## GC-MS metabolites in blood plasma of non-allergic adults

Heparinised blood was drawn from adults without allergy, who served as controls in a study of grass-pollen allergy with sensitisation to profilin, a pan-allergen found in pollen and plant foods. Plasma proteins were precipitated, and small metabolites were chemically derivatised and measured by gas chromatography with electron-ionisation mass spectrometry.

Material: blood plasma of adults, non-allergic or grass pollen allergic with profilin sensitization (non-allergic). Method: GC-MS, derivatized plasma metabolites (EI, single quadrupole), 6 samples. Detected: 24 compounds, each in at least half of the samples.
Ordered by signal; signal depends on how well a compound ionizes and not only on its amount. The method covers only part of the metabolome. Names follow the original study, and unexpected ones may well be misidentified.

| rank | compound |
| --- | --- |
| 1 | Hexose |
| 2 | Lactic acid |
| 3 | Urea |
| 4 | Oxalic acid |
| 5 | Valine |
| 6 | Leucine |
| 7 | Palmitic acid |
| 8 | Pyruvic acid |
| 9 | Phenylalanine |
| 10 | Serine |
| 11 | Stearic acid |
| 12 | myo-Inositol |
| 13 | Trihydroxybutyric acid |
| 14 | Aminoisobutyric acid |
| 15 | Fructose |
| 16 | Myristic acid |
| 17 | Cysteine |
| 18 | Hypoxanthine |
| 19 | Glyceric acid |
| 20 | Methionine |
| 21 | Aminomalonic acid |
| 22 | Lauric acid |
| 23 | Sorbitol |
| 24 | Adenosine |

A hexose (likely mostly glucose), lactate and urea lead the profile, as expected for circulating plasma, followed by oxalic acid, branched-chain amino acids and long-chain fatty acids such as palmitic and stearic acid. Oxalic acid in derivatised GC-MS samples can partly arise during sample preparation, so its level should be read with caution.